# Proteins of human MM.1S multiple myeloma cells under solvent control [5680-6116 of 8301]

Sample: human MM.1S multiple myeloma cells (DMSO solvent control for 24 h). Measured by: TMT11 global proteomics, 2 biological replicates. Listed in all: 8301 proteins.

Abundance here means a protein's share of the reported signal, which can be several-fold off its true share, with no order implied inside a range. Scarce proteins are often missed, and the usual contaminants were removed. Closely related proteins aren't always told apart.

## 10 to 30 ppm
* ABHD4
* ABL1
* ACACB
* ACTR6
* ADGRG1
* AFMID
* AGFG2
* AGO3
* AKAP11
* AKT1S1
* ALAS1
* ALKBH3
* ALKBH6
* ALMS1
* ALS2
* ANAPC10
* ANKRD49
* ANKRD50
* ANO10
* AP2S1
* AP4M1
* ARHGAP12
* ARHGAP19
* ARHGAP21
* ARL5B
* ASH1L
* ATF3
* ATP23
* ATRN
* BAHD1
* BARX2
* BCL7A
* BCL7C
* BCS1L
* BET1L
* BICRAL
* BIN3
* BLOC1S6
* BORCS8
* BTN2A1
* C18orf32
* C1D
* C2CD2L
* C2orf69
* C6orf89
* CA8
* CAMKK2
* CAPG
* CASKIN2
* CASP9
* CBX4
* CBX7
* CCDC167
* CCDC59
* CD82
* CD99L2
* CDC26
* CDC42BPB
* CDC42SE1
* CDH2
* CDK16
* CDKN2AIPNL
* CENPN
* CENPP
* CEP104
* CFAP36
* CFAP97
* CHCHD5
* CHCHD7
* CHST12
* CIAO2B
* CINP
* CLDND1
* CLIC5
* CLK2
* CMIP
* CNTROB
* COMMD2
* COP1
* COX7B
* COX7C
* CSGALNACT2
* CSNK1G1
* CTSO
* CUL9
* CXADR
* CXXC4
* DAB2
* DAG1
* DAPK1
* DCAF5
* DCAKD
* DCLK2
* DDHD2
* DENND4B
* DESI1
* DGKA
* DIPK2A
* DOK3
* DPYSL3
* DTD1
* DUSP3
* DUSP5
* DXO
* EAF1
* EAPP
* EDEM2
* EIF4E3
* ELF2
* ELK3
* ELOVL5
* EMILIN1
* ENAH
* ENDOD1
* ENTPD6
* EPC2
* ESRP1
* ETV3
* F10
* FAAP100
* FADD
* FAM133B/FAM133A
* FAM193B
* FAM210A
* FANCB
* FASTKD3
* FBRS
* FBXL15
* FBXW2
* FCHSD1
* FCRLA
* FERRY3
* FIRRM
* FRMD8
* FSD1L
* FUT8
* GAB2
* GALNT6
* GATC
* GBP4
* GCSH
* GDAP2
* GEMIN6
* GGACT
* GIPC1
* GLT8D1
* GNA12
* GNAI1
* GNAI3
* GPAA1
* GRN
* GTF2A1
* GTF2A2
* GTF2H5
* GTF3C6
* GUCY1A1
* HIVEP1
* HSPB1
* HTD2
* ICOSLG
* IFNAR1
* IFT20
* IKBIP
* ILRUN
* IMPACT
* INAVA
* INIP
* INO80B
* INTS6L
* IRF7
* IRF9
* ISG15
* ITGB1BP1
* JADE2
* JUND
* KANSL2
* KBTBD2
* KDM1B
* KDSR
* KIAA0319L
* KIAA1755
* KLHL12
* KLHL18
* L3MBTL3
* LAGE3
* LENG9
* LGALSL
* LRATD2
* LRRC42
* LRRC45
* LRRC8A
* LSM7
* LUC7L
* LYRM7
* LZTR1
* MAF
* MAGI1
* MAML2
* MAP4K5
* MAPKAPK3
* MAPRE3
* MBLAC2
* MCL1
* MDFIC
* MDM1
* MED11
* MED13L
* MED21
* MED30
* MED9
* METTL15
* METTL9
* MFSD10
* MGAT3
* MID1
* MLF2
* MLYCD
* MMAB
* MON1A
* MPP2
* MPV17
* MPZL1
* MRFAP1
* MRM1
* MRNIP
* MRPS18C
* MRTFA
* MSL2
* MSRB3
* MT1X/MT1G/MT2A
* MTCL2
* MTFR1
* MTG2
* MTHFSD
* MVB12B
* MYL1/MYL3
* MYO7A
* NAA20
* NAA40
* NAA80
* NARS
* NAV2
* NBR1
* NDOR1
* NDUFA3
* NEDD9
* NEIL1
* NEMP1
* NFKBIA
* NKAP
* NME4
* NME7
* NOL12
* NOL3
* NPEPL1
* NQO1
* NR1H2
* NSD1
* NUBPL
* NUDT11/NUDT10
* OGFRL1
* OIP5
* OPA3
* OXLD1
* P2RX1
* PACS2
* PAFAH1B2
* PALS1
* PAN3
* PANK3
* PANX1
* PARL
* PARPBP
* PDF
* PELI1
* PET100
* PET117
* PGM2L1
* PHF12
* PHYH
* PIGO
* PIGU
* PIK3AP1
* PIK3R2
* PLEKHF1
* PLEKHF2
* PLEKHH3
* PLIN2
* POLE4
* POLH
* POMK
* PPCDC
* PPP1R14B
* PPP2CB
* PRDM2
* PRKAB2
* PRKCB
* PRR11
* PRR15
* PTAR1
* PTPN18
* PTTG1
* RAB33B
* RAD51
* RADX
* RAPGEF2
* RASGRP3
* RBBP8
* RCAN1
* RCCD1
* RCHY1
* RECQL4
* RER1
* RERE
* RETREG3
* RHOC
* RING1
* RINL
* RIOX1
* RMND1
* RPP25L
* RUNX3
* RXRA/RXRG
* S100A6
* SAT2
* SCAI
* SCAMP2
* SCARB1
* SCNM1
* SCOC
* SDHD
* SECISBP2
* SELENOS
* SEPHS2
* SEPTIN8
* SERF2
* SERPINI1
* SFMBT1
* SH3GL2
* SHARPIN
* SHFL
* SHKBP1
* SIKE1
* SLC2A1
* SLC39A6
* SLC9A6
* SMYD2
* SMYD3
* SNRNP48
* SNRPC
* SNX25
* SP4
* SPCS1
* SPICE1
* SPTBN2
* SRF
* SRGN
* STAP2
* STIL
* SUMF1
* SUMO2
* SUPT20H
* SYNE1
* SYVN1
* TAF8
* TAPBPL
* TASP1
* TAX1BP3
* TBC1D31
* TBC1D7
* TCEAL1
* TCN2
* TEAD1
* TEX30
* TIMM22
* TINF2
* TMCO1
* TMCO4
* TMED3
* TMEM126B
* TMEM135
* TMEM167A
* TMEM245
* TMEM94
* TMUB1
* TNFRSF10A
* TNRC6C
* TPBG
* TRAPPC2L
* TRERF1
* TREX1
* TRMT44
* TTC17
* TTC21B
* TTC5
* TTL
* TYSND1
* TYW5
* UBASH3B
* UBE2F
* UBP1
* UNG
* UPP1
* UPRT
* URM1
* USP11
* USP37
* USP53
* UVSSA
* UXS1
* UXT
* VEZF1
* VGLL4
* VHL
* VTI1B
* WASL
* WDR13
* WDR53
* WLS
* XYLB
* YES1
* YJU2B
* ZBTB2
* ZBTB24
* ZCCHC4
* ZCRB1
* ZER1
* ZFAND5
* ZHX1
* ZHX3
* ZKSCAN1
* ZNF296
* ZNF384
* ZNF414
* ZNHIT1
* ZNHIT3
* ZRSR2/ZRSR2P1